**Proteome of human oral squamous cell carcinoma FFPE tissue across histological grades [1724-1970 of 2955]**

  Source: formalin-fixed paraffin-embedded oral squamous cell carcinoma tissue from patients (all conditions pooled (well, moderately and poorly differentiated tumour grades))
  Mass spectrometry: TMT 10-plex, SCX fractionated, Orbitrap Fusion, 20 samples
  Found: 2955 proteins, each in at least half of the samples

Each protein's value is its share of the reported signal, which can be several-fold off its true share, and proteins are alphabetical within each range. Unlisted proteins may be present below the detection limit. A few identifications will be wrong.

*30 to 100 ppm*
gene or accession,protein
1007354804,NP_001307994.1#APOC1#341#apolipoprotein C-I precursor
1007372548,NP_001308062.1#GOSR2#9570#Golgi SNAP receptor complex member 2 isoform D
1019367157,NP_001309859.1#STAU1#6780#double-stranded RNA-binding protein Staufen homolog 1 isoform b
1034559108,XP_016856940.1#UFC1#51506#PREDICTED: ubiquitin-fold modifier-conjugating enzyme 1 isoform X1
1034570418,XP_011538672.2#ENTPD1#953#PREDICTED: ectonucleoside triphosphate diphosphohydrolase 1 isoform X1
1034573714,XP_016873238.1#CAPRIN1#4076#PREDICTED: caprin-1 isoform X1
1034586431,XP_016876564.1#AKT1#207#PREDICTED: RAC-alpha serine/threonine-protein kinase isoform X1
1034587342,XP_016876870.1#PPM1A#5494#PREDICTED: protein phosphatase 1A isoform X1
1034597977,XP_016879600.1#DDX42#11325#PREDICTED: ATP-dependent RNA helicase DDX42 isoform X1
1034605844,XP_016881667.1#PPP1R13L#10848#PREDICTED: relA-associated inhibitor isoform X1
1034613393,XP_016859397.1#GMPPA#29926#PREDICTED: mannose-1-phosphate guanyltransferase alpha isoform X1
1034618135,XP_016860912.1#ARHGAP25#9938#PREDICTED: rho GTPase-activating protein 25 isoform X1
1034625016,XP_016883301.1#GNAS#2778#PREDICTED: protein GNAS isoform X1
1034625721,XP_016883515.1#SRC#6714#PREDICTED: proto-oncogene tyrosine-protein kinase Src isoform X1
1034631520,XP_016861290.1#DLG1#1739#PREDICTED: disks large homolog 1 isoform X1
103485496,NP_002759.2#CHMP1A#5119#charged multivesicular body protein 1a isoform 2
10863977,NP_067000.1#LSM2#57819#U6 snRNA-associated Sm-like protein LSm2
109148508,NP_060140.2#OTUB1#55611#ubiquitin thioesterase OTUB1
11034825,NP_037415.1#MAT2B#27430#methionine adenosyltransferase 2 subunit beta isoform 1
11056036,NP_055955.1#TTLL12#23170#tubulin--tyrosine ligase-like protein 12
11067747,NP_001244.1#CDC5L#988#cell division cycle 5-like protein
115430112,NP_005660.4#REEP5#7905#receptor expression-enhancing protein 5
116008192,"NP_444253.3#MYLK#4638#myosin light chain kinase, smooth muscle isoform 1"
11641237,NP_071732.1#RAB38#23682#ras-related protein Rab-38
116734704,NP_892017.2#IRF2BP2#359948#interferon regulatory factor 2-binding protein 2 isoform A
116875844,NP_078940.2#PPCS#79717#phosphopantothenate--cysteine ligase isoform a
119393891,NP_000143.2#GAA#2548#lysosomal alpha-glucosidase preproprotein
133922562,NP_068800.2#PGM5#5239#phosphoglucomutase-like protein 5
14043022,"NP_004981.2#MARS#4141#methionine--tRNA ligase, cytoplasmic"
14141168,NP_005007.2#PCBP2#5094#poly(rC)-binding protein 2 isoform a
14211923,"NP_115982.1#HINT2#84681#histidine triad nucleotide-binding protein 2, mitochondrial precursor"
148225659,NP_055851.1#ENDOD1#23052#endonuclease domain-containing 1 protein precursor
15150809,NP_150596.1#SEC11C#90701#signal peptidase complex catalytic subunit SEC11C isoform 1
15208660,NP_003132.2#TRIM21#6737#E3 ubiquitin-protein ligase TRIM21
166197660,NP_000597.2#C8G#733#complement component C8 gamma chain precursor
166795299,"NP_006507.2#SLC2A1#6513#solute carrier family 2, facilitated glucose transporter member 1"
16753203,NP_038466.2#UBQLN1#29979#ubiquilin-1 isoform 1
188528689,NP_008880.2#STXBP2#6813#syntaxin-binding protein 2 isoform a
194018511,"NP_778253.2#KRT77#374454#keratin, type II cytoskeletal 1b"
19923969,NP_612451.1#CCDC124#115098#coiled-coil domain-containing protein 124
19924129,NP_005723.2#RAD50#10111#DNA repair protein RAD50
20149560,NP_004595.2#STX4#6810#syntaxin-4 isoform 3
20149568,"NP_009034.2#NDUFV1#4723#NADH dehydrogenase [ubiquinone] flavoprotein 1, mitochondrial isoform 1 precursor"
209969836,NP_001129667.1#TNPO2#30000#transportin-2 isoform 2
21361416,NP_036382.2#RRAS2#22800#ras-related protein R-Ras2 isoform a
21396489,"NP_004784.2#LONP1#9361#lon protease homolog, mitochondrial isoform 1 precursor"
215490011,NP_001135888.1#AIMP1#9255#aminoacyl tRNA synthase complex-interacting multifunctional protein 1 isoform b precursor
221625487,NP_001138350.1#IMPA1#3612#inositol monophosphatase 1 isoform 2
223718097,NP_005006.3#OXA1L#5018#mitochondrial inner membrane protein OXA1L
224496106,"NP_056338.2#REXO2#25996#oligoribonuclease, mitochondrial precursor"
224809432,NP_861448.2#TMTC3#160418#transmembrane and TPR repeat-containing protein 3
224831253,"NP_570850.2#OPA1#4976#dynamin-like 120 kDa protein, mitochondrial isoform 8"
23110955,NP_004381.2#CTSH#1512#pro-cathepsin H isoform a preproprotein
23510448,NP_006730.2#MCM5#4174#DNA replication licensing factor MCM5
251831116,YP_003024035.1#ND4#4538#NADH dehydrogenase subunit 4 (mitochondrion)
255918129,NP_149977.2#LMF2#91289#lipase maturation factor 2
27501446,NP_003668.2#DENR#8562#density-regulated protein
28416946,NP_510880.2#MYO18A#399687#unconventional myosin-XVIIIa isoform a
301172750,NP_002449.2#MUC5B#727897#mucin-5B precursor
32307161,NP_003583.2#CUL1#8454#cullin-1
32483357,NP_066284.2#DHRS4#10901#dehydrogenase/reductase SDR family member 4 isoform 1
32484975,NP_006712.2#ADK#132#adenosine kinase isoform b
33469968,NP_005907.3#MCM7#4176#DNA replication licensing factor MCM7 isoform 1
373251164,"NP_001243239.1#GLS#2744#glutaminase kidney isoform, mitochondrial isoform 2"
37693993,NP_002504.2#NME3#4832#nucleoside diphosphate kinase 3 precursor
37694062,NP_932766.1#AQP1#358#aquaporin-1 isoform 1
38149981,NP_937863.1#SNRPB2#6629#U2 small nuclear ribonucleoprotein B''
393715082,NP_001257327.1#PTK7#5754#inactive tyrosine-protein kinase 7 isoform e
39930541,NP_899064.1#C9orf142#286257#protein PAXX
401709932,NP_001257905.1#IST1#9798#IST1 homolog isoform c
4502167,NP_000475.1#APP#351#amyloid beta A4 protein isoform a precursor
4502211,NP_001654.1#ARF6#382#ADP-ribosylation factor 6
4504031,"NP_001491.1#GMDS#2762#GDP-mannose 4,6 dehydratase isoform 1"
4504771,NP_002203.1#EIF6#3692#eukaryotic translation initiation factor 6 isoform a
4505467,NP_002517.1#NT5E#4907#5'-nucleotidase isoform 1 preproprotein
4505581,NP_003681.1#PRKRA#8575#interferon-inducible double-stranded RNA-dependent protein kinase activator A isoform 1
4505701,NP_003672.1#PDXK#8566#pyridoxal kinase
4506641,NP_000988.1#RPL37#6167#60S ribosomal protein L37
4506651,NP_000992.1#RPL36AL#6166#60S ribosomal protein L36a-like
4507525,NP_003253.1#SEC62#7095#translocation protein SEC62
4507793,NP_003339.1#UBE2N#7334#ubiquitin-conjugating enzyme E2 N
4557389,NP_000553.1#C8A#731#complement component C8 alpha chain preproprotein
4557735,NP_000231.1#MAOA#4128#amine oxidase [flavin-containing] A isoform 1
46249388,NP_004568.2#PSPH#5723#phosphoserine phosphatase
4757718,NP_004292.1#ACTL6A#86#actin-like protein 6A isoform 1
4758092,NP_004379.1#CTBS#1486#di-N-acetylchitobiase precursor
4759034,NP_004721.1#ETF1#2107#eukaryotic peptide chain release factor subunit 1 isoform 1
4826834,NP_004986.1#MMP14#4323#matrix metalloproteinase-14 preproprotein
4885373,NP_005316.1#HIST1H1A#3024#histone H1.1
4885417,NP_005330.1#UBE2K#3093#ubiquitin-conjugating enzyme E2 K isoform 1
4885637,NP_005479.1#TOM1#10043#target of Myb protein 1 isoform 1
49169841,NP_001001795.1#C8orf82#414919#UPF0598 protein C8orf82
50593002,NP_003081.2#SNRPA1#6627#U2 small nuclear ribonucleoprotein A'
51558759,NP_001003945.1#ALAD#210#delta-aminolevulinic acid dehydratase isoform a
530362302,XP_005270768.1#KPNA6#23633#PREDICTED: importin subunit alpha-7 isoform X1
530374184,XP_005247302.1#DNAJC13#23317#PREDICTED: dnaJ homolog subfamily C member 13 isoform X1
530383409,XP_005266896.1#AIM1#202#PREDICTED: absent in melanoma 1 protein isoform X1
530392189,"XP_005252522.1#PFKP#5214#PREDICTED: ATP-dependent 6-phosphofructokinase, platelet type isoform X1"
530395869,XP_005253223.1#ARFGAP2#84364#PREDICTED: ADP-ribosylation factor GTPase-activating protein 2 isoform X1
530399640,XP_005268645.1#CPSF6#11052#PREDICTED: cleavage and polyadenylation specificity factor subunit 6 isoform X1
530422563,XP_005262538.1#CUL4B#8450#PREDICTED: cullin-4B isoform X1
5453688,NP_006299.1#HSPB3#8988#heat shock protein beta-3
54792069,NP_008868.3#SUMO2#6613#small ubiquitin-related modifier 2 isoform a precursor
5579478,NP_002746.1#MAP2K1#5604#dual specificity mitogen-activated protein kinase kinase 1
56786155,NP_758957.2#C1QC#714#complement C1q subcomponent subunit C precursor
578810391,XP_006714694.1#GPX8#493869#PREDICTED: probable glutathione peroxidase 8 isoform X1
578819967,XP_006718110.1#GBF1#8729#PREDICTED: Golgi-specific brefeldin A-resistance guanine nucleotide exchange factor 1 isoform X1
578832963,XP_006722700.1#CIRBP#1153#PREDICTED: cold-inducible RNA-binding protein isoform X2
578838841,XP_006724878.1#HCFC1#3054#PREDICTED: host cell factor 1 isoform X1
5802976,NP_006820.1#ADIRF#10974#adipogenesis regulatory factor
5803092,NP_006829.1#METAP2#10988#methionine aminopeptidase 2 isoform 1
6005846,NP_009215.1#TWF2#11344#twinfilin-2
6005872,NP_009145.1#SEC63#11231#translocation protein SEC63 homolog
6274550,NP_004996.1#NDUFB9#4715#NADH dehydrogenase [ubiquinone] 1 beta subcomplex subunit 9 isoform 1
662033922,NP_001284505.1#PEA15#8682#astrocytic phosphoprotein PEA-15 isoform a
669033286,NP_001288160.1#HMGB3#3149#high mobility group protein B3 isoform b
68508967,NP_001020366.1#CES1#1066#liver carboxylesterase 1 isoform a precursor
71040111,NP_002014.2#FMOD#2331#fibromodulin precursor
735997436,"NP_001290182.1#ACAT2#39#acetyl-CoA acetyltransferase, cytosolic isoform 2"
746816135,NP_001290472.1#VBP1#7411#prefoldin subunit 3 isoform 2
751247014,NP_001291416.1#TIMM9#26520#mitochondrial import inner membrane translocase subunit Tim9 isoform a
7657315,NP_055278.1#LSM3#27258#U6 snRNA-associated Sm-like protein LSm3
7657599,NP_055241.1#SNX5#27131#sorting nexin-5 isoform a
7661922,NP_055814.1#RAB21#23011#ras-related protein Rab-21
767903406,XP_011539410.1#UBR4#23352#PREDICTED: E3 ubiquitin-protein ligase UBR4 isoform X1
767910855,XP_011508441.1#ARHGEF2#9181#PREDICTED: rho guanine nucleotide exchange factor 2 isoform X1
767919101,XP_011509875.1#RALB#5899#PREDICTED: ras-related protein Ral-B isoform X1
767924844,XP_011532633.1#OXSR1#9943#PREDICTED: serine/threonine-protein kinase OSR1 isoform X1
767927550,XP_011511444.1#TBL1XR1#79718#PREDICTED: F-box-like/WD repeat-containing protein TBL1XR1 isoform X1
767927897,XP_011511565.1#GMPS#8833#PREDICTED: GMP synthase [glutamine-hydrolyzing] isoform X1
767929039,XP_011511727.1#GAK#2580#PREDICTED: cyclin-G-associated kinase isoform X1
767934622,XP_011512416.1#C6#729#PREDICTED: complement component C6 isoform X1
767946620,XP_011514006.1#DNAJB6#10049#PREDICTED: dnaJ homolog subfamily B member 6 isoform X1
767958892,XP_011517567.1#PTBP3#9991#PREDICTED: polypyrimidine tract-binding protein 3 isoform X1
767975501,XP_011537116.1#EEA1#8411#PREDICTED: early endosome antigen 1 isoform X1
767981381,XP_011535408.1#SRP54#6729#PREDICTED: signal recognition particle 54 kDa protein isoform X1
767984693,XP_011520081.1#UNC45A#55898#PREDICTED: protein unc-45 homolog A isoform X1
767984880,XP_011520156.1#RAB27A#5873#PREDICTED: ras-related protein Rab-27A isoform X1
767991917,XP_011522070.1#CLUH#23277#PREDICTED: clustered mitochondria protein homolog isoform X1
768011134,XP_011525622.1#MYH14#79784#PREDICTED: myosin-14 isoform X1
7706254,NP_057018.1#NOP58#51602#nucleolar protein 58
85815829,NP_061830.3#SH3BP1#23616#SH3 domain-binding protein 1
908212436,NP_001298111.1#KLK14#43847#kallikrein-14 preproprotein
91105159,NP_001035110.1#CD14#929#monocyte differentiation antigen CD14 precursor
91208423,NP_003293.2#TRIP6#7205#thyroid receptor-interacting protein 6
94536771,"NP_001035521.1#COA3#28958#cytochrome c oxidase assembly factor 3 homolog, mitochondrial"
94538354,NP_004270.2#PMPCB#9512#mitochondrial-processing peptidase subunit beta precursor

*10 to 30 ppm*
id,protein name
1017029567,NP_002196.4#ITGA5#3678#integrin alpha-5 precursor
1034560354,XP_011540101.2#AGTRAP#57085#PREDICTED: type-1 angiotensin II receptor-associated protein isoform X3
1034572959,XP_016873006.1#TKFC#26007#PREDICTED: triokinase/FMN cyclase isoform X2
1034591669,XP_016878010.1#TJP1#7082#PREDICTED: tight junction protein ZO-1 isoform X1
1034595923,XP_016879141.1#USP7#7874#PREDICTED: ubiquitin carboxyl-terminal hydrolase 7 isoform X1
1034596160,XP_016879224.1#SLC7A5#8140#PREDICTED: large neutral amino acids transporter small subunit 1 isoform X1
1034648562,XP_011512612.2#MAPK14#1432#PREDICTED: mitogen-activated protein kinase 14 isoform X1
1034659293,"XP_016868591.1#CYC1#1537#PREDICTED: cytochrome c1, heme protein, mitochondrial isoform X1"
1034659717,XP_016868733.1#XPO7#23039#PREDICTED: exportin-7 isoform X1
1034675015,XP_016885242.1#SMS#6611#PREDICTED: spermine synthase isoform X1
116174780,NP_068817.1#SEC24A#10802#protein transport protein Sec24A isoform 1
119395729,NP_000299.2#CTSA#5476#lysosomal protective protein isoform a precursor
134133240,NP_115527.3#PCBD2#84105#pterin-4-alpha-carbinolamine dehydratase 2
14150155,NP_115729.1#VPS25#84313#vacuolar protein-sorting-associated protein 25
145611426,NP_006805.2#PSMF1#9491#proteasome inhibitor PI31 subunit isoform 1
148612842,NP_066362.2#IFITM3#10410#interferon-induced transmembrane protein 3
14861834,NP_149061.1#CECR5#27440#cat eye syndrome critical region protein 5 isoform 2 precursor
15055535,NP_079503.1#BPIFB2#80341#BPI fold-containing family B member 2 precursor
15147219,NP_150093.1#PURB#5814#transcriptional activator protein Pur-beta
153945846,"NP_002215.2#ITPR3#3710#inositol 1,4,5-trisphosphate receptor type 3"
160707950,NP_001104262.1#MECP2#4204#methyl-CpG-binding protein 2 isoform 2
16445419,NP_005689.2#SCAMP3#10067#secretory carrier-associated membrane protein 3 isoform 1
167001141,NP_002072.2#GPC1#2817#glypican-1 precursor
169636418,"NP_115867.2#MRPL38#64978#39S ribosomal protein L38, mitochondrial"
17511255,NP_006442.2#PAIP1#10605#polyadenylate-binding protein-interacting protein 1 isoform 1
195972890,NP_001124437.1#SUN1#23353#SUN domain-containing protein 1 isoform a
19923106,NP_000437.3#PON1#5444#serum paraoxonase/arylesterase 1 precursor
19923653,NP_150091.2#PSIP1#11168#PC4 and SFRS1-interacting protein isoform 2
205360934,NP_001128567.1#FNDC3B#64778#fibronectin type III domain-containing protein 3B
21359951,NP_077297.2#RBM42#79171#RNA-binding protein 42 isoform 1
21361176,NP_000680.2#ALDH1A1#216#retinal dehydrogenase 1
21361497,"NP_054768.2#ACAD9#28976#acyl-CoA dehydrogenase family member 9, mitochondrial"
21361837,NP_065095.2#PITHD1#57095#PITH domain-containing protein 1
21536286,NP_001814.2#CKB#1152#creatine kinase B-type
22202633,NP_002615.2#PFDN5#5204#prefoldin subunit 5 isoform alpha
223468676,NP_068810.3#RELA#5970#transcription factor p65 isoform 1
22538444,NP_004872.2#TP53I3#9540#quinone oxidoreductase PIG3 isoform 1
22907049,"NP_000682.3#ALDH3A1#218#aldehyde dehydrogenase, dimeric NADP-preferring"
24233517,NP_710154.1#IKBIP#121457#inhibitor of nuclear factor kappa-B kinase-interacting protein isoform 1
262073058,NP_001159976.1#ADH7#131#alcohol dehydrogenase class 4 mu/sigma chain isoform 1
29568099,NP_061327.2#NSFL1C#55968#NSFL1 cofactor p47 isoform b
301069322,NP_060150.4#ASPN#54829#asporin isoform 1 preproprotein
31542868,"NP_002094.2#GYS1#2997#glycogen [starch] synthase, muscle isoform 1"
40217805,NP_078930.3#NOL9#79707#polynucleotide 5'-hydroxyl-kinase NOL9
42741684,NP_976225.1#ZRANB2#9406#zinc finger Ran-binding domain-containing protein 2 isoform 1
4502277,NP_001668.1#ATP1B1#481#sodium/potassium-transporting ATPase subunit beta-1
4502679,NP_001771.1#CD63#967#CD63 antigen isoform A
4504519,NP_001532.1#HSPB2#3316#heat shock protein beta-2
4505245,NP_002429.1#MRC1#4360#macrophage mannose receptor 1 precursor
4505531,NP_002547.1#OSBP#5007#oxysterol-binding protein 1
4506005,NP_002700.1#PPP1CB#5500#serine/threonine-protein phosphatase PP1-beta catalytic subunit isoform 1
4506195,NP_002785.1#PSMB2#5690#proteasome subunit beta type-2 isoform 1
4758486,NP_004483.1#GTF2A2#2958#transcription initiation factor IIA subunit 2
5031875,NP_005563.1#LMNA#4000#lamin isoform C
520261969,NP_620305.2#SON#6651#protein SON isoform F
530367753,XP_005264449.1#AUP1#550#PREDICTED: ancient ubiquitous protein 1 isoform X1
530371359,XP_005246122.1#COL6A3#1293#PREDICTED: collagen alpha-3(VI) chain isoform X3
530380464,XP_005268461.1#LARP1#23367#PREDICTED: la-related protein 1 isoform X1
530405767,XP_005254399.1#IL16#3603#PREDICTED: pro-interleukin-16 isoform X1
530410971,XP_005258007.1#FLOT2#2319#PREDICTED: flotillin-2 isoform X1
530413055,XP_005257825.1#SPAG9#9043#PREDICTED: C-Jun-amino-terminal kinase-interacting protein 4 isoform X1
530415704,XP_005258572.1#IRGQ#126298#PREDICTED: immunity-related GTPase family Q protein isoform X1
530427102,XP_005272220.1#WDR5#11091#PREDICTED: WD repeat-containing protein 5 isoform X1
5453599,NP_006127.1#CAPZA2#830#F-actin-capping protein subunit alpha-2
5453634,NP_006132.1#DYNC1LI2#1783#cytoplasmic dynein 1 light intermediate chain 2 isoform 1
5453700,NP_006138.1#IRF6#3664#interferon regulatory factor 6 isoform 1
55770900,NP_060791.3#BRIX1#55299#ribosome biogenesis protein BRX1 homolog
5729769,NP_006527.1#CLCA2#9635#calcium-activated chloride channel regulator 2 precursor
578813864,XP_006715894.1#SLC25A13#10165#PREDICTED: calcium-binding mitochondrial carrier protein Aralar2 isoform X1
578830754,XP_006721895.1#GSDMA#284110#PREDICTED: gasdermin-A isoform X1
578831479,XP_006722179.1#COASY#80347#PREDICTED: bifunctional coenzyme A synthase isoform X4
5803177,NP_006741.1#SNTB2#6645#beta-2-syntrophin
5902090,"NP_008862.1#SLC2A3#6515#solute carrier family 2, facilitated glucose transporter member 3"
6005794,NP_009144.1#PRAF2#11230#PRA1 family protein 2
6041669,NP_004538.2#NDUFB4#4710#NADH dehydrogenase [ubiquinone] 1 beta subcomplex subunit 4 isoform 1
61742777,NP_005566.2#LNPEP#4012#leucyl-cystinyl aminopeptidase isoform 1
6806890,NP_033665.1#LGALS9#3965#galectin-9 isoform long
6857820,NP_005019.2#PIP4K2A#5305#phosphatidylinositol 5-phosphate 4-kinase type-2 alpha
729042247,NP_003968.3#AIP#9049#AH receptor-interacting protein isoform 1
73858566,NP_000176.2#SERPIND1#3053#heparin cofactor 2 precursor
7549793,NP_036585.1#TBL2#26608#transducin beta-like protein 2 precursor
7657058,NP_055054.1#EIF2B2#8892#translation initiation factor eIF-2B subunit beta
7661910,NP_055488.1#EMC2#9694#ER membrane protein complex subunit 2
767903710,XP_011539528.1#PHGDH#26227#PREDICTED: D-3-phosphoglycerate dehydrogenase isoform X1
767909384,XP_011507882.1#NCF2#4688#PREDICTED: neutrophil cytosol factor 2 isoform X1
767931707,XP_011530170.1#ARFIP1#27236#PREDICTED: arfaptin-1 isoform X1
767934201,XP_011512252.1#EXOC3#11336#PREDICTED: exocyst complex component 3 isoform X1
767943517,XP_011534403.1#UTRN#7402#PREDICTED: utrophin isoform X1
767955095,XP_011516262.1#PLGRKT#55848#PREDICTED: plasminogen receptor (KT) isoform X1
767974923,XP_011536896.1#DIP2B#57609#PREDICTED: disco-interacting protein 2 homolog B isoform X1
767992196,XP_011522183.1#ATP2A3#489#PREDICTED: sarcoplasmic/endoplasmic reticulum calcium ATPase 3 isoform X1
768002482,XP_011526326.1#MYO1F#4542#PREDICTED: unconventional myosin-If isoform X1
768018320,XP_011527350.1#DNAJC5#80331#PREDICTED: dnaJ homolog subfamily C member 5 isoform X1
768032299,XP_011543800.1#SH3KBP1#30011#PREDICTED: SH3 domain-containing kinase-binding protein 1 isoform X1
7706318,NP_057113.1#DHRS7#51635#dehydrogenase/reductase SDR family member 7 isoform 1 precursor
7706501,NP_057396.1#WBP11#51729#WW domain-binding protein 11
7706667,NP_057230.1#TRAPPC4#51399#trafficking protein particle complex subunit 4 isoform 1
83641885,NP_001032726.1#BTF3#689#transcription factor BTF3 isoform A
8922498,NP_060599.1#PNPO#55163#pyridoxine-5'-phosphate oxidase
90903240,"NP_001034937.1#GPX4#2879#phospholipid hydroperoxide glutathione peroxidase, mitochondrial isoform C precursor"